Trpv2 – Transient receptor potential cation channel subfamily V member 2, Rattus norvegicus [Q9WUD2]

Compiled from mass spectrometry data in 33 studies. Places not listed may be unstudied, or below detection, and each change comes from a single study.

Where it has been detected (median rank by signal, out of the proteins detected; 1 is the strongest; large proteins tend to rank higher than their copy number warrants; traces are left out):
* NR8383 cells  #160 of 3700 (2 studies, 140 to 180)
* biotube graft  #140 of 1600 (1 study)
* NR8383 macrophages  #150 of 1300 (1 study)
* cultured neuronal cells  #700 of 6300 (1 study)
* PC12 cells  #700 of 3600 (1 study)
* nucleus accumbens  #2000 of 5900 (2 studies, 1700 to 2200)
* medial amygdala  #1700 of 4500 (1 study)
* frontal cortex  #2400 of 6700 (1 study)
* hippocampus  #2500 of 6800 (4 studies, 2300 to 3000)
* spleen  #1700 of 2600 (1 study)
* spinal cord  #2800 of 6200 (3 studies, 2200 to 4100)
* brain  #2100 of 3300 (4 studies, 1600 to 4000)
* lateral septum  #2300 of 3800 (1 study)
* cerebral cortex  #2400 of 3900 (1 study)
* neurointermediate lobe of pituitary  #3600 of 7400 (2 studies, 2100 to 5000)
* medial prefrontal cortex  #2900 of 4500 (1 study)
* cardiomyocytes  #3400 of 5500 (1 study)
* cortical neurons  #3200 of 4700 (1 study)

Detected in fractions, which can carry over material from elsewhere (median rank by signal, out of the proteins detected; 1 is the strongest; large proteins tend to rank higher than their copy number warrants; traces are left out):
* cortical neurons, cell surface  #44 of 830 (1 study)
* cultured neuronal cells, culture medium  #360 of 2900 (1 study)
* PC12 cells, culture medium  #280 of 1600 (2 studies, 260 to 300)
* cultured neurons, membranes  #590 of 2300 (1 study)
* frontal cortex, synaptosomes  #1800 of 6700 (1 study)

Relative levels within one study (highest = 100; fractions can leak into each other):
* tumor cell spheroids 100, angiotumoroids 45, microvascular fragment spheroids 15

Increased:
* angiotumoroid (tumor cells plus microvascular fragments) vs microvascular fragment spheroid [angiotumoroids of primary rat breast tumor cells co-cultured with adipose-derived microvascular fragments in low-attachment culture vs spheroids of rat adipose-derived microvascular fragments grown in low-attachment culture]: 2.9x (n=4)

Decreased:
* angiotumoroid (tumor cells plus microvascular fragments) vs tumor cell spheroid [angiotumoroids of primary rat breast tumor cells co-cultured with adipose-derived microvascular fragments in low-attachment culture vs spheroids of primary rat breast tumor cells grown in low-attachment culture]: 2.2x (n=4)
* 3 days of differentiation vs undifferentiated myoblasts [membrane-enriched fraction of rat L6 myoblast cell line differentiated into myotubes]: 2.3x (n=3)
* 7-day myotubes vs undifferentiated myoblasts [membrane-enriched fraction of rat L6 myoblast cell line differentiated into myotubes]: 3.1x (n=3)